== Fructose-1,6-bisphosphatase 1 (FBP1) in Bos taurus ==

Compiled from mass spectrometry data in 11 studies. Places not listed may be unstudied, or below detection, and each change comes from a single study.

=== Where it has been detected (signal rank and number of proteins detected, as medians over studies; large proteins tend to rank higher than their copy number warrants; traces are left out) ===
- kidney — rank 32 of 5200 (1 study)
- liver — rank 35 of 720 (1 study)
- rumen wall — rank 49 of 560 (1 study)
- submandibular gland — rank 330 of 3100 (1 study)
- arcuate nucleus — rank 420 of 4300 (1 study)
- sperm — rank 300 of 1700 (3 studies, 120 to 360)
- rumen epithelium — rank 680 of 3000 (1 study)
- anterior pituitary — rank 910 of 3800 (1 study)
- corpus luteum — rank 1100 of 1700 (1 study)

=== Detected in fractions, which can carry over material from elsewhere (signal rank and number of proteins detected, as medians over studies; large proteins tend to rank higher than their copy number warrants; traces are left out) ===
- seminal plasma, extracellular vesicles — rank 83 of 1800 (1 study)
- liver, membranes — rank 110 of 1000 (1 study)

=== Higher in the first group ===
- corpus luteum of German Fleckvieh dairy cows; estrous cycle day 8-12 vs day 5-7: 2.3-fold (n=8)